Title: ATP6V1G1, V-type proton ATPase subunit G 1 in Homo sapiens (entries 1 to 226 of 904)

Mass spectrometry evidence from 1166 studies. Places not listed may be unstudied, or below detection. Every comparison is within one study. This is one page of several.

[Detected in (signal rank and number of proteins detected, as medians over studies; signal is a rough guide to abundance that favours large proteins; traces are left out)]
* microglia; no. 180 of 7200 (1 study)
* VL-17A cells; no. 310 of 6100 (1 study)
* kidney tubules; no. 290 of 5000 (1 study)
* iPSC-derived macrophages; no. 320 of 5300 (3 studies, 91 to 360)
* melanoma tumor; no. 260 of 2700 (1 study)
* gingival fibroblasts (Homo sapiens with Human alphaherpesvirus 1); no. 370 of 5200 (1 study)
* bronchoalveolar lavage fluid (Homo sapiens with Severe acute respiratory syndrome coronavirus 2); no. 150 of 720 (1 study)
* iPSC-derived microglia; no. 380 of 4800 (4 studies, 160 to 1500)
* circulating osteoprogenitor cells; no. 290 of 2900 (1 study)
* skin organoid epidermis; no. 490 of 7100 (1 study)
* monocyte-derived mature dendritic cells (Homo sapiens with Human alphaherpesvirus 2); no. 400 of 3900 (1 study)
* monocyte-derived macrophages; no. 430 of 4300 (9 studies, middle half 260 to 620)
* teratoma; no. 380 of 3400 (1 study)
* SK-N-BE(2)-C cells; no. 460 of 4700 (1 study)
* SK-MEL-239 cells; no. 470 of 4700 (1 study)
* monocyte-derived mature dendritic cells (Homo sapiens with Human alphaherpesvirus 1); no. 430 of 3900 (1 study)
* mature monocyte-derived dendritic cells (Homo sapiens with human herpesvirus 2); no. 430 of 3800 (1 study)
* Flp-In T-REx 293 cells; no. 650 of 8300 (1 study)
* monocyte-derived mature dendritic cells; no. 440 of 3900 (1 study)
* mature monocyte-derived dendritic cells; no. 440 of 3800 (1 study)
* blastocyst; no. 560 of 5800 (1 study)
* stratum corneum; no. 440 of 3500 (1 study)
* trophectoderm-like cells; no. 720 of 8600 (1 study)
* U-87 MG cells; no. 660 of 7400 (3 studies, 640 to 1700)
* 2-cell embryo; no. 610 of 6100 (1 study)
* tonsil; no. 550 of 5000 (1 study)
* germinal vesicle oocytes; no. 610 of 6000 (1 study)
* organotypic epidermis; no. 660 of 6700 (1 study)
* mature monocyte-derived dendritic cells (Homo sapiens with human herpesvirus 1); no. 500 of 3800 (1 study)
* prostate cancer cells; no. 620 of 5800 (2 studies, 270 to 960)
* iPSC-derived midbrain dopaminergic neurons; no. 690 of 6800 (2 studies, 470 to 920)
* MD55A3 cells; no. 740 of 7700 (1 study)
* NT2 cells; no. 680 of 6100 (2 studies, 490 to 860)
* BE(2)-C cells; no. 670 of 5400 (2 studies, 530 to 820)
* chorionic villus; no. 240 of 680 (1 study)
* dorsolateral prefrontal cortex; no. 490 of 2800 (1 study)
* QBI-293 cells; no. 780 of 7000 (1 study)
* melanoma; no. 810 of 7300 (3 studies, 550 to 2600)
* MDA-MB-415 cells; no. 600 of 4000 (1 study)
* IMR-90 cells; no. 830 of 7500 (1 study)
* MEG-01 cells; no. 830 of 7300 (2 studies, 770 to 900)
* OCI cells; no. 530 of 2900 (1 study)
* semen; no. 420 of 1800 (1 study)
* neutrophils; no. 570 of 3000 (4 studies, 470 to 730)
* kidney; no. 540 of 2700 (10 studies, middle half 440 to 670)
* jejunal enterocytes; no. 820 of 6200 (1 study)
* hepatic stellate cells; no. 840 of 6400 (1 study)
* OVCAR-3 cells; no. 910 of 7300 (3 studies, 870 to 3600)
* telencephalic organoids; no. 820 of 5900 (1 study)
* AML cells; no. 820 of 6000 (3 studies, 780 to 1100)
* THP-1 macrophages; no. 760 of 4900 (9 studies, middle half 610 to 1400)
* pancreatic β-like cell spheroids; no. 520 of 2400 (1 study)
* OPM-2 cells; no. 980 of 8100 (1 study)
* hTERT RPE-1 cells; no. 920 of 7100 (3 studies, 790 to 2800)
* jejunal mucosa; no. 900 of 6400 (1 study)
* HCC1937 cells; no. 720 of 4100 (1 study)
* iPSC-derived midbrain progenitor cells; no. 930 of 6700 (1 study)
* NCI-H660 cells; no. 1100 of 9500 (1 study)
* SK-BR-3 cells; no. 770 of 4500 (2 studies, 340 to 1200)
* tumor-associated macrophages; no. 780 of 4700 (2 studies, 340 to 1200)
* hepatocyte-like cells; no. 670 of 3300 (1 study)
* cortical neurons; no. 550 of 2200 (1 study)
* double-positive cells; no. 900 of 5800 (1 study)
* kidney cortex; no. 670 of 3100 (3 studies, 650 to 1100)
* neurons; no. 900 of 5800 (1 study)
* dermal fibroblasts; no. 900 of 5700 (9 studies, middle half 840 to 1400)
* sonicate fluid; no. 630 of 2700 (1 study)
* hematopoietic stem cells; no. 710 of 3500 (1 study)
* CD34+ hematopoietic stem/progenitor cells; no. 1000 of 7000 (1 study)
* OMM2.5 cells; no. 700 of 3400 (1 study)
* T24 cells; no. 950 of 6100 (2 studies, 120 to 1800)
* jejunal enteroids; no. 1000 of 6700 (1 study)
* HMC3 cells; no. 1100 of 8100 (2 studies, 790 to 1400)
* iPSC-derived dopaminergic neurons; no. 1200 of 8800 (1 study)
* glioma stem cells; no. 1200 of 8500 (2 studies, 670 to 1700)
* NBL-S cells; no. 800 of 3900 (1 study)
* HK-2 cells; no. 880 of 4600 (2 studies, 700 to 1100)
* cardiac endothelial cells; no. 1200 of 8400 (1 study)
* endothelial colony forming cells; no. 1200 of 8300 (1 study)
* substantia nigra; no. 920 of 4800 (3 studies, 620 to 1400)
* myospheres; no. 650 of 2500 (1 study)
* HEK293 Flp-In cells; no. 1200 of 8400 (1 study)
* oral squamous cell carcinoma; no. 920 of 4600 (1 study)
* kidney endothelial cells; no. 1300 of 8500 (1 study)
* Flp-In 293 cells; no. 1200 of 7700 (1 study)
* BEAS-2B cells; no. 990 of 5100 (2 studies, 910 to 1100)
* EGI-1 cells; no. 1000 of 5800 (1 study)
* lung endothelial cells; no. 1300 of 8500 (1 study)
* H1299 cells; no. 1200 of 7300 (3 studies, 980 to 1400)
* bone marrow mesenchymal progenitor cells; no. 830 of 3500 (1 study)
* lung adenocarcinoma cells; no. 1100 of 5600 (3 studies, 740 to 1900)
* H4 cells; no. 1000 of 5100 (1 study)
* KM12SM cells; no. 1200 of 6700 (1 study)
* iPSC-derived endothelial cells; no. 1200 of 6700 (1 study)
* monocytes; no. 780 of 3000 (3 studies, 320 to 1900)
* Tig120 fibroblasts; no. 840 of 3500 (1 study)
* sputum; no. 620 of 1800 (3 studies, 550 to 920)
* blood outgrowth endothelial cells; no. 1300 of 8300 (1 study)
* valve interstitial cells; no. 1300 of 7600 (1 study)
* SK-MEL-147 cells; no. 1300 of 8000 (1 study)
* glioblastoma cells; no. 1200 of 6400 (5 studies, 1000 to 3500)
* blood neutrophils; no. 930 of 3900 (8 studies, middle half 580 to 1200)
* brain endothelial cells; no. 1400 of 8500 (1 study)
* leukemic stem/progenitor cells; no. 1300 of 7800 (1 study)
* EBC-1 cells; no. 1100 of 5000 (2 studies, 930 to 1200)
* esophagus; no. 1000 of 4600 (4 studies, 720 to 1900)
* Mono-Mac-6 cells; no. 1200 of 6000 (1 study)
* MNT-1 cells; no. 1200 of 5800 (2 studies, 770 to 1600)
* neural progenitor cells; no. 1300 of 6500 (4 studies, 920 to 2900)
* low-density neutrophils; no. 890 of 3200 (1 study)
* colon goblet cells; no. 1300 of 6800 (1 study)
* tear fluid and conjunctival cells; no. 520 of 1100 (1 study)
* LX-2 cells; no. 1400 of 7300 (2 studies, 830 to 1900)
* liver endothelial cells; no. 1500 of 8400 (1 study)
* HT-1080 cells; no. 1100 of 5000 (3 studies, 880 to 1300)
* bone marrow; no. 990 of 3800 (2 studies, 800 to 1200)
* lung; no. 1100 of 4700 (7 studies, 400 to 3200)
* COR-L24 cells; no. 1500 of 8500 (1 study)
* PANC-1 and stellate cell co-culture; no. 750 of 2200 (1 study)
* KMS-34 cells; no. 1100 of 4700 (1 study)
* MDA-MB-436 cells; no. 650 of 1600 (1 study)
* aortic endothelial cells; no. 1300 of 6100 (2 studies, 1200 to 1300)
* colon organoids; no. 1100 of 4800 (2 studies, 790 to 1400)
* EA.hy926 cells; no. 1400 of 7900 (2 studies, 1400 to 1500)
* liver metastasis; no. 1400 of 7000 (1 study)
* hepatic progenitor cells; no. 940 of 3400 (1 study)
* HEL cells; no. 1200 of 5500 (1 study)
* testicular peritubular cells; no. 820 of 2600 (2 studies, 690 to 950)
* tear fluid; no. 840 of 2700 (6 studies, 480 to 1500)
* brain organoids (Homo sapiens with Oropouche virus); no. 1200 of 5200 (1 study)
* vertebra; no. 1200 of 5700 (1 study)
* HEK293T cells (Homo sapiens with Human immunodeficiency virus 2); no. 470 of 820 (1 study)
* OCI-AML2 cells; no. 1100 of 4400 (2 studies, 630 to 1600)
* HMEC-1 cells; no. 950 of 3300 (1 study)
* lens; no. 520 of 980 (1 study)
* H441 cells; no. 1400 of 7600 (3 studies, 1200 to 1900)
* bile duct; no. 1100 of 4600 (1 study)
* Ewing sarcoma cells; no. 1400 of 7300 (1 study)
* AC16 cells; no. 1300 of 6500 (2 studies, 1100 to 1600)
* KM12C cells; no. 1400 of 6800 (1 study)
* LP-1 cells; no. 1500 of 8100 (1 study)
* SW480 and SW620 cells; no. 1000 of 3700 (1 study)
* frontal lobe; no. 910 of 3000 (1 study)
* MFM223 and MDA-MB-231 cells; no. 1400 of 6900 (1 study)
* umbilical vein endothelial cells; no. 1200 of 5400 (5 studies, 970 to 1400)
* pheochromocytoma cells; no. 1000 of 3600 (1 study)
* anterior lens capsule; no. 1200 of 5500 (1 study)
* intestinal organoid monolayers (Homo sapiens with microbial community); no. 1300 of 6300 (1 study)
* HCT-15 cells; no. 1300 of 5900 (2 studies, 440 to 2200)
* tumor interstitial fluid; no. 810 of 2200 (1 study)
* white matter; no. 1000 of 3600 (1 study)
* intestine; no. 800 of 2200 (1 study)
* glioblastoma primary cells; no. 970 of 3200 (1 study)
* neural retina; no. 490 of 810 (1 study)
* carotid atherosclerotic plaque; no. 1200 of 4400 (1 study)
* cholangiocytes; no. 1500 of 7500 (1 study)
* BLM cells; no. 1500 of 7700 (1 study)
* lung alveoli; no. 720 of 1700 (1 study)
* T-REx-293 cells; no. 1500 of 7100 (2 studies, 1200 to 1800)
* exocrine pancreas; no. 1300 of 5800 (2 studies, 1200 to 1500)
* lymphoma cell lines; no. 1700 of 9100 (1 study)
* amniotic fluid cells; no. 920 of 2700 (1 study)
* THP-1 cells; no. 1200 of 4800 (17 studies, middle half 750 to 1700)
* medulloblastoma tumor; no. 1600 of 8300 (1 study)
* cultured adipocytes; no. 1400 of 6000 (1 study)
* Hs68 cells; no. 600 of 1200 (1 study)
* pelvis; no. 1300 of 5400 (1 study)
* perirhinal cortex; no. 1200 of 4900 (1 study)
* cardiac fibroblasts; no. 1100 of 3900 (1 study)
* SW620 cells; no. 1500 of 6500 (5 studies, 840 to 1700)
* WM239A cells; no. 1500 of 7200 (1 study)
* JHOC-5 cells; no. 1500 of 6900 (2 studies, 930 to 2100)
* skin fibroblasts; no. 1200 of 4400 (7 studies, 360 to 1700)
* femoral artery; no. 1100 of 3600 (1 study)
* liver sinusoidal endothelial cells; no. 1500 of 6800 (1 study)
* sperm; no. 1100 of 3600 (6 studies, 580 to 2500)
* SW480 cells; no. 1500 of 6900 (7 studies, 1200 to 3100)
* saliva; no. 630 of 1200 (1 study)
* BT-474 cells; no. 1400 of 6100 (3 studies, 1000 to 1900)
* surgical drain fluid; no. 750 of 1700 (1 study)
* iPSC-derived neural stem cells (Homo sapiens with Zika virus); no. 710 of 1500 (1 study)
* induced hepatocytes; no. 1400 of 5900 (1 study)
* fibroblasts; no. 1400 of 6000 (4 studies, 840 to 4900)
* MM.1S cells; no. 1400 of 5600 (8 studies, middle half 1100 to 1800)
* bone marrow leukemic blasts; no. 860 of 2200 (1 study)
* LPS141 cells; no. 1500 of 6600 (1 study)
* PL-21 cells; no. 1400 of 5700 (1 study)
* kidney tubulointerstitium; no. 1500 of 6800 (1 study)
* H460 cells; no. 1300 of 4800 (2 studies, 1100 to 1500)
* SK-MEL-2 cells; no. 1500 of 6600 (1 study)
* iPSC-derived neural stem cells (Homo sapiens with Dengue virus); no. 730 of 1500 (1 study)
* pancreatic cancer cells; no. 1500 of 6300 (3 studies, 1100 to 2000)
* podocytes; no. 930 of 2400 (1 study)
* aortic valve; no. 1200 of 3800 (1 study)
* IMR-32 cells; no. 1100 of 3200 (1 study)
* SK-MEL-28 cells; no. 1600 of 7000 (2 studies, 940 to 2200)
* TT cells; no. 1700 of 8100 (1 study)
* patient-derived glioblastoma cells; no. 1200 of 4100 (1 study)
* HUVEC; no. 1500 of 6300 (6 studies, 750 to 2200)
* bone marrow plasma cells; no. 1200 of 3900 (1 study)
* BxPC-3 cells; no. 1100 of 3400 (2 studies)
* SH-SY5Y cells; no. 1700 of 7500 (13 studies, middle half 1300 to 2200)
* mammary epithelial and breast cancer cell lines; no. 1300 of 4300 (1 study)
* ocular surface; no. 770 of 1600 (1 study)
* MelJuSo cells; no. 1400 of 5000 (2 studies, 960 to 1800)
* entorhinal cortex; no. 1300 of 4800 (1 study)
* skull; no. 1400 of 5100 (1 study)
* ChiPS4 cells; no. 1200 of 3900 (1 study)
* THP-1 cells (Homo sapiens with Semliki Forest virus); no. 1400 of 4900 (1 study)
* MRC-5 cells; no. 960 of 2400 (2 studies, 840 to 1100)
* LS174T cells; no. 1300 of 4700 (2 studies, 1000 to 1700)
* pluripotent stem cells; no. 1500 of 5600 (1 study)
* SIG-M5 cells; no. 1500 of 5800 (1 study)
* breast tumor; no. 1300 of 4600 (5 studies, 1100 to 2900)
* A431 cells; no. 1800 of 7900 (3 studies, 1600 to 2500)
* Huh7 xenograft tumor (Homo sapiens with Mus musculus); no. 1300 of 4400 (1 study)
* mobilized peripheral blood CD34+ cells; no. 1800 of 8300 (1 study)
* WM-266-4 cells; no. 1000 of 2500 (1 study)
* C3A cells; no. 1200 of 3400 (1 study)
* retinal pigment epithelium; no. 1700 of 7100 (1 study)
* VCaP cells; no. 1600 of 6300 (2 studies, 1300 to 1900)
* dermal interstitial fluid; no. 730 of 1300 (1 study)
* iPSC-derived neurons; no. 1700 of 6800 (6 studies, 840 to 5500)
* HEK293 cells; no. 1600 of 6100 (41 studies, middle half 1100 to 2200)
* NCI-H1975 cells; no. 1800 of 7900 (1 study)
* differentiated neural progenitor cells; no. 1600 of 5900 (1 study)